Title: Cricetulus griseus Lamin-A/C (I79_009616)

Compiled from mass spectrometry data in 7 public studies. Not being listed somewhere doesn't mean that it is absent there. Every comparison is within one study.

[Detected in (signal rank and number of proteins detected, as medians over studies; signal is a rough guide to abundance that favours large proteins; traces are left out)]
- CHO-K1GS cells	no. 11 of 4700 (1 study)
- CHO-K1 cells	no. 56 of 3700 (4 studies, 30 to 75)
- V79 cells	no. 810 of 2200 (1 study)

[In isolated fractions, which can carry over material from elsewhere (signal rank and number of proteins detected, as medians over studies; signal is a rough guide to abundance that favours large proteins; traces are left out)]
- CHO cells, culture medium	no. 110 of 1400 (1 study)
- CHO cells, subcellular fractions pooled	no. 840 of 4600 (1 study)

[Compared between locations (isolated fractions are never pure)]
- small extracellular vesicles vs microvesicles, late death phase [Cricetulus griseus CHO-K1 cells]: 4.1x higher (n=2)
- small extracellular vesicles vs soluble host cell protein, logarithmic phase [Cricetulus griseus CHO-K1 cells]: 2.8x lower (n=2)